# NPL6 – Chromatin structure-remodeling complex subunit RSC7, Saccharomyces cerevisiae [P32832]

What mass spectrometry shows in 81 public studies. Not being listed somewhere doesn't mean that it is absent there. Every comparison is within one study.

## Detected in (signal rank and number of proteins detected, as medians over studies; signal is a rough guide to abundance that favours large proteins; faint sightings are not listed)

• cultured cells [#1200 of 3300 (69 studies, middle half 920 to 1500)]
• meiotic cells [#1300 of 2600 (1 study)]
• colonies [#1400 of 2500 (1 study)]

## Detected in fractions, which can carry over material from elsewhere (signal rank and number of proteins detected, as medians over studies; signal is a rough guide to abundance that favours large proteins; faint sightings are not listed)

• cultured cells, chromatin [#340 of 4300 (2 studies, 270 to 410)]
• cultured cells, nucleus [#800 of 3400 (2 studies)]
• cultured cells, soluble fraction [#780 of 2700 (1 study)]

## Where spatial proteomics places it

• nucleus [yeast cells]

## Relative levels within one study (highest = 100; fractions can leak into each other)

• fractions of cultured cells: whole 100, crude membranes 72, carbonate-washed membranes 45, ER membranes, Rtn1 immunoisolation 39
• fractions of cultured cells: 100 kDa filter retentate 100, 50 kDa filter retentate 81, 30 kDa filter retentate 46
• fractions of cultured cells: 3,000 g pellet 100, 1,000 g pellet 92, 6,000 g pellet 82, 24,000 g pellet 72, down to cytosol 23

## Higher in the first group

• nitrogen limitation (C/N 50) vs carbon limitation — Saccharomyces cerevisiae chemostat cultures at dilution rate 0.2 per hour — 1.4-fold (n=2)

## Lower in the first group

• Zeocin vs untreated, in wild-type cells — chromatin fraction of alpha-factor G1-arrested Saccharomyces cerevisiae cells — 2.3-fold (n=3)

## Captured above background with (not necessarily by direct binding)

• Sgo1-6His-3Flag pull-down vs untagged control — affinity purifications of Sgo1-6His-3Flag from Saccharomyces cerevisiae cells arrested in benomyl vs affinity purifications from Saccharomyces cerevisiae cells arrested in benomyl — quantified only in wild-type Sgo1 (n=3)
• Taf2-Flag pull-down vs untagged strain — anti-FLAG pull-downs from Saccharomyces cerevisiae cells — 2.4-fold (n=3)

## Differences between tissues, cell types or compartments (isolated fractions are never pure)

• pellet vs supernatant fraction, unstressed — high-speed sedimentation fractions of cross-linked lysate of Saccharomyces cerevisiae cells expressing Myc-tagged Tpk3 — 1.9-fold higher (n=3)
• Elo3-isolated ER membranes vs whole cell lysate — Saccharomyces cerevisiae cells expressing Elo3 bait grown in SCD complete medium — 2.4-fold lower (n=3)
• Rtn1-isolated ER membranes vs whole cell lysate — Saccharomyces cerevisiae cells expressing Rtn1 bait grown in SCD complete medium — 2.7-fold lower (n=3)

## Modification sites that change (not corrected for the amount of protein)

• S378 phosphorylation (P32832): 8 days of starvation vs exponential growth, both untreated — Saccharomyces cerevisiae cells grown in SD medium — quantified only in day 8 untreated (n=3)
• S378 phosphorylation (P32832): starvation vs exponential growth — Saccharomyces cerevisiae BY4741 cells — 2.7-fold higher (n=2)
• S86 phosphorylation (P32832): starvation vs exponential growth — Saccharomyces cerevisiae BY4741 cells — 1.6-fold lower (n=2)